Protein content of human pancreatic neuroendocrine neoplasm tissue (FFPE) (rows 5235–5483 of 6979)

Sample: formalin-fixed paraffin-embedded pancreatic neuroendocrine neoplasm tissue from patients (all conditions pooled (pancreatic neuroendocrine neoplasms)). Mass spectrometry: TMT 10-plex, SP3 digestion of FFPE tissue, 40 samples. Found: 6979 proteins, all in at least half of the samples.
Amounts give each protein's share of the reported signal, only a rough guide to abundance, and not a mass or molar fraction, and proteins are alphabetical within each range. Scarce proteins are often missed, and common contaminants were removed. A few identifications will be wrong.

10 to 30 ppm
• ABCC3, ATP-binding cassette sub-family C member 3
• ACAD10, Acyl-CoA dehydrogenase family member 10
• ADGRA2, Adhesion G protein-coupled receptor A2
• AMACR, Alpha-methylacyl-CoA racemase
• ANAPC1, Anaphase-promoting complex subunit 1
• ANAPC5, Anaphase-promoting complex subunit 5
• ANKRD31, Ankyrin repeat domain-containing protein 31
• ASAP1, Arf-GAP with SH3 domain, ANK repeat and PH domain-containing protein 1
• ATP7A, Copper-transporting ATPase 1
• BCKDK, Branched-chain alpha-ketoacid dehydrogenase kinase
• BICD2, Protein bicaudal D homolog 2
• BORCS7, BLOC-1-related complex subunit 7
• BRD2, Bromodomain-containing protein 2
• C6orf132, Uncharacterized protein C6orf132
• CBX4, E3 SUMO-protein ligase CBX4
• CCDC186, Coiled-coil domain-containing protein 186
• CHD2, Chromodomain-helicase-DNA-binding protein 2
• CLIC6, Chloride intracellular channel protein 6
• CMSS1, Protein CMSS1
• CORO2B, Coronin-2B
• CUTC, Copper homeostasis protein cutC homolog
• CYP17A1, Steroid 17-alpha-hydroxylase/17,20 lyase
• CYTH3, Cytohesin-3
• DDX10, Probable ATP-dependent RNA helicase DDX10
• DNAH17, Dynein axonemal heavy chain 17
• DOCK8, Dedicator of cytokinesis protein 8
• ELMO3, Engulfment and cell motility protein 3
• F11, Coagulation factor XI
• FABP6, Gastrotropin
• FBXO3, F-box only protein 3
• FCER1G, High affinity immunoglobulin epsilon receptor subunit gamma
• FDX2, Ferredoxin-2, mitochondrial
• FUT8, Alpha-(1,6)-fucosyltransferase
• GGCX, Vitamin K-dependent gamma-carboxylase
• GSTCD, Glutathione S-transferase C-terminal domain-containing protein
• GUF1, Translation factor GUF1, mitochondrial
• GXYLT1, Glucoside xylosyltransferase 1
• HAAO, 3-hydroxyanthranilate 3,4-dioxygenase
• HS2ST1, Heparan sulfate 2-O-sulfotransferase 1
• IFT74, Intraflagellar transport protein 74 homolog
• IGLV1-47, Immunoglobulin lambda variable 1-47
• IMP4, U3 small nucleolar ribonucleoprotein protein IMP4
• IP6K1, Inositol hexakisphosphate kinase 1
• IRF3, Interferon regulatory factor 3
• ITPA, Inosine triphosphate pyrophosphatase
• KATNB1, Katanin p80 WD40 repeat-containing subunit B1
• KHDC4, KH homology domain-containing protein 4
• KIFAP3, Kinesin-associated protein 3
• KIN, DNA/RNA-binding protein KIN17
• LDAH, Lipid droplet-associated hydrolase
• LGALS8, Galectin-8
• MAIP1, m-AAA protease-interacting protein 1, mitochondrial
• MALSU1, Mitochondrial assembly of ribosomal large subunit protein 1
• MAPK8IP3, C-Jun-amino-terminal kinase-interacting protein 3
• MASP1, Mannan-binding lectin serine protease 1
• MBLAC2, Acyl-coenzyme A thioesterase MBLAC2
• MED12, Mediator of RNA polymerase II transcription subunit 12
• MGAT2, Alpha-1,6-mannosyl-glycoprotein 2-beta-N-acetylglucosaminyltransferase
• MGLL, Monoglyceride lipase
• MLST8, Target of rapamycin complex subunit LST8
• MRPL10, Large ribosomal subunit protein uL10m
• MUC19, Mucin-19
• NAA16, N-alpha-acetyltransferase 16, NatA auxiliary subunit
• NAA20, N-alpha-acetyltransferase 20
• NAB2, NGFI-A-binding protein 2
• NECTIN1, Nectin-1
• NFIB, Nuclear factor 1 B-type
• NFKBIA, NF-kappa-B inhibitor alpha
• NFKBIB, NF-kappa-B inhibitor beta
• NLE1, Notchless protein homolog 1
• NMI, N-myc-interactor
• NPTXR, Neuronal pentraxin receptor
• NRP1, Neuropilin-1
• OARD1, ADP-ribose glycohydrolase OARD1
• OCLN, Occludin
• OTUD7B, OTU domain-containing protein 7B
• PARP12, Protein mono-ADP-ribosyltransferase PARP12
• PATL1, Protein PAT1 homolog 1
• PCTP, Phosphatidylcholine transfer protein
• PGAM2, Phosphoglycerate mutase 2
• PGK2, Phosphoglycerate kinase 2
• PHF23, PHD finger protein 23
• PIP4K2A, Phosphatidylinositol 5-phosphate 4-kinase type-2 alpha
• RAB37, Ras-related protein Rab-37
• REEP3, Receptor expression-enhancing protein 3
• REEP6, Receptor expression-enhancing protein 6
• RERE, Arginine-glutamic acid dipeptide repeats protein
• RFX5, DNA-binding protein RFX5
• RILPL1, RILP-like protein 1
• RNASEL, 2-5A-dependent ribonuclease
• RRAGB, Ras-related GTP-binding protein B
• SAMD9, Sterile alpha motif domain-containing protein 9
• SCARB1, Scavenger receptor class B member 1
• SECISBP2L, Selenocysteine insertion sequence-binding protein 2-like
• SFSWAP, Splicing factor, suppressor of white-apricot homolog
• SGCE, Epsilon-sarcoglycan
• SH3BP5L, SH3 domain-binding protein 5-like
• SHROOM3, Protein Shroom3
• SIGIRR, Single Ig IL-1-related receptor
• SLC29A1, Equilibrative nucleoside transporter 1
• SLC43A2, Large neutral amino acids transporter small subunit 4
• SLU7, Pre-mRNA-splicing factor SLU7
• SPAST, Spastin
• SPRYD3, SPRY domain-containing protein 3
• SULF1, Extracellular sulfatase Sulf-1
• TANC2, Protein TANC2
• TBC1D2B, TBC1 domain family member 2B
• TCF25, Ribosome quality control complex subunit TCF25
• TIMM17B, Mitochondrial import inner membrane translocase subunit Tim17-B
• TMCC3, Transmembrane and coiled-coil domain protein 3
• TMEM33, Transmembrane protein 33
• TMEM9, Proton-transporting V-type ATPase complex assembly regulator TMEM9
• TPD52L1, Tumor protein D53
• TRIM2, Tripartite motif-containing protein 2
• TXNDC9, Thioredoxin domain-containing protein 9
• WDHD1, WD repeat and HMG-box DNA-binding protein 1
• ZNF148, Zinc finger protein 148
• ZNF318, Zinc finger protein 318
• ZSWIM8, Zinc finger SWIM domain-containing protein 8

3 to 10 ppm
• ABCC8, ATP-binding cassette sub-family C member 8
• ACSM4, Acyl-coenzyme A synthetase ACSM4, mitochondrial
• ADAM9, Disintegrin and metalloproteinase domain-containing protein 9
• ALPL, Alkaline phosphatase, tissue-nonspecific isozyme
• ANAPC7, Anaphase-promoting complex subunit 7
• ARL15, ADP-ribosylation factor-like protein 15
• ATN1, Atrophin-1
• AVEN, Cell death regulator Aven
• BAD, Bcl2-associated agonist of cell death
• BBS7, BBSome complex member BBS7
• BOLA1, BolA-like protein 1
• BUD13, BUD13 homolog
• CAAP1, Caspase activity and apoptosis inhibitor 1
• CCNB1, G2/mitotic-specific cyclin-B1
• CDHR5, Cadherin-related family member 5
• CEP152, Centrosomal protein of 152 kDa
• CGREF1, Cell growth regulator with EF hand domain protein 1
• CHPF2, Chondroitin sulfate glucuronyltransferase
• CIP2A, Protein CIP2A
• COL6A5, Collagen alpha-5(VI) chain
• COQ8B, Atypical kinase COQ8B, mitochondrial
• CPT1C, Palmitoyl thioesterase CPT1C
• CREG1, Protein CREG1
• CUL7, Cullin-7
• DCLK2, Serine/threonine-protein kinase DCLK2
• DDX19B, ATP-dependent RNA helicase DDX19B
• DENND4B, DENN domain-containing protein 4B
• DHPS, Deoxyhypusine synthase
• ELMO1, Engulfment and cell motility protein 1
• EPB42, Protein 4.2
• EPN2, Epsin-2
• ERAP2, Endoplasmic reticulum aminopeptidase 2
• FAM174B, Membrane protein FAM174B
• FAM83G, Protein FAM83G
• FNBP4, Formin-binding protein 4
• FOXA2, Hepatocyte nuclear factor 3-beta
• GDE1, Glycerophosphodiester phosphodiesterase 1
• GEMIN2, Gem-associated protein 2
• GLUD2, Glutamate dehydrogenase 2, mitochondrial
• GLYCTK, Glycerate kinase
• GPR89B, Golgi pH regulator B
• GRP, Gastrin-releasing peptide
• HBE1, Hemoglobin subunit epsilon
• HK3, Hexokinase-3
• IRX2, Iroquois-class homeodomain protein IRX-2
• ISCA2, Iron-sulfur cluster assembly 2 homolog, mitochondrial
• ITM2C, Integral membrane protein 2C
• KIF11, Kinesin-like protein KIF11
• KMT2D, Histone-lysine N-methyltransferase 2D
• KYNU, Kynureninase
• LAMC2, Laminin subunit gamma-2
• LBP, Lipopolysaccharide-binding protein
• LENG8, Leukocyte receptor cluster member 8
• LRP11, Low-density lipoprotein receptor-related protein 11
• MAEA, E3 ubiquitin-protein transferase MAEA
• MAT1A, S-adenosylmethionine synthase isoform type-1
• MED29, Mediator of RNA polymerase II transcription subunit 29
• MEMO1, Protein MEMO1
• METTL2B, tRNA N(3)-cytidine methyltransferase METTL2B
• MINDY3, Ubiquitin carboxyl-terminal hydrolase MINDY-3
• MRPL34, Large ribosomal subunit protein bL34m
• MSRB2, Methionine-R-sulfoxide reductase B2, mitochondrial
• MTERF1, Transcription termination factor 1, mitochondrial
• MTSS2, Protein MTSS 2
• NCAPD3, Condensin-2 complex subunit D3
• NCOA6, Nuclear receptor coactivator 6
• NDC1, Nucleoporin NDC1
• NEK1, Serine/threonine-protein kinase Nek1
• NEURL1, E3 ubiquitin-protein ligase NEURL1
• NFU1, NFU1 iron-sulfur cluster scaffold homolog, mitochondrial
• NHSL3, NHS-like protein 3
• NOM1, Nucleolar MIF4G domain-containing protein 1
• NOTCH3, Neurogenic locus notch homolog protein 3
• NRF1, Nuclear respiratory factor 1
• OLFM3, Noelin-3
• PADI2, Protein-arginine deiminase type-2
• PHF21A, PHD finger protein 21A
• PLXNA1, Plexin-A1
• PNMA1, Paraneoplastic antigen Ma1
• POLR2M, DNA-directed RNA polymerase II subunit GRINL1A
• PRKD2, Serine/threonine-protein kinase D2
• PSPH, Phosphoserine phosphatase
• QRSL1, Glutamyl-tRNA(Gln) amidotransferase subunit A, mitochondrial
• RAB43, Ras-related protein Rab-43
• RBMX2, RNA-binding motif protein, X-linked 2
• RNF170, E3 ubiquitin-protein ligase RNF170
• SAMD4B, Protein Smaug homolog 2
• SCAF8, SR-related and CTD-associated factor 8
• SCD5, Stearoyl-CoA desaturase 5
• SEMA4B, Semaphorin-4B
• SERPINB8, Serpin B8
• SH3TC1, SH3 domain and tetratricopeptide repeat-containing protein 1
• SHMT1, Serine hydroxymethyltransferase, cytosolic
• SLBP, Histone RNA hairpin-binding protein
• SLC16A2, Monocarboxylate transporter 8
• SLC17A5, Sialin
• SLC25A14, Brain mitochondrial carrier protein 1
• SLC30A7, Zinc transporter 7
• SLC9A6, Sodium/hydrogen exchanger 6
• SMC6, Structural maintenance of chromosomes protein 6
• SMPD1, Sphingomyelin phosphodiesterase
• SOWAHC, Ankyrin repeat domain-containing protein SOWAHC
• SRR, Serine racemase
• STC1, Stanniocalcin-1
• STXBP6, Syntaxin-binding protein 6
• SYK, Tyrosine-protein kinase SYK
• TBPL2, TATA box-binding protein-like 2
• TCAF2, TRPM8 channel-associated factor 2
• TLE2, Transducin-like enhancer protein 2
• TMA16, Translation machinery-associated protein 16
• TMEM120A, Transmembrane protein 120A
• TMEM181, Transmembrane protein 181
• TMEM59, Transmembrane protein 59
• TMSB4Y, Thymosin beta-4, Y-chromosomal
• TNRC18, Trinucleotide repeat-containing gene 18 protein
• TNRC6A, Trinucleotide repeat-containing gene 6A protein
• TOMM22, Mitochondrial import receptor subunit TOM22 homolog
• TRIM26, Tripartite motif-containing protein 26
• UHRF1, E3 ubiquitin-protein ligase UHRF1
• USP30, Ubiquitin carboxyl-terminal hydrolase 30
• UTP11, Probable U3 small nucleolar RNA-associated protein 11
• VEGFA, Vascular endothelial growth factor A, long form
• VMP1, Vacuole membrane protein 1
• VPS13D, Intermembrane lipid transfer protein VPS13D
• WAS, Actin nucleation-promoting factor WAS
• WDR75, WD repeat-containing protein 75
• WWC3, Protein WWC3
• XIAP, E3 ubiquitin-protein ligase XIAP
• ZGPAT, Zinc finger CCCH-type with G patch domain-containing protein
• ZNF687, Zinc finger protein 687